# Mus musculus Coiled-coil domain-containing protein 85B (Ccdc85b)

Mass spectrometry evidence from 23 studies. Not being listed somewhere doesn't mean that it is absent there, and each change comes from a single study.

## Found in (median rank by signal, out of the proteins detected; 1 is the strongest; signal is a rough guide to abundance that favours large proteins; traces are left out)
* cone photoreceptors: rank 340 of 1100 (1 study)
* glomerulus: rank 3000 of 6300 (1 study)
* embryonic fibroblasts: rank 4100 of 7900 (2 studies, 3500 to 4700)
* bEnd.3 cells: rank 3500 of 5300 (2 studies, 3200 to 3900)
* striatum: rank 4400 of 7200 (2 studies, 2900 to 5900)
* lung: rank 4200 of 6200 (2 studies, 2200 to 6100)
* thalamus: rank 5000 of 8800 (1 study)
* cerebral cortex: rank 4700 of 7000 (4 studies, 2800 to 4900)
* hippocampus: rank 5200 of 7500 (2 studies, 4500 to 5800)
* brain: rank 6100 of 9700 (2 studies, 5400 to 6900)
* kidney glomerulus: rank 5900 of 8800 (1 study)

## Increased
* primary hepatocytes isolated from mouse liver, cultured; Lrrc58 siRNA B vs scramble siRNA: 1.4-fold (n=5)

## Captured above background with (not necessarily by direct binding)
* biotin-phenol proximity-labeled streptavidin pull-downs from AAV-infected primary mouse cortical neurons; APEX2-CDK3 proximity labeling vs control AAV: 4.1-fold (n=3)
* microcystin-LR bead pull-downs from mouse embryonic fibroblasts; microcystin-LR beads vs empty beads, double knockout cells: 5-fold (n=3)
* benzonase-treated chromatin immunoprecipitates from formaldehyde-crosslinked liver of C57BL/6N mice; BMAL1 pull-down vs IgG control, with benzonase: quantified only in BMAL1 (n=4)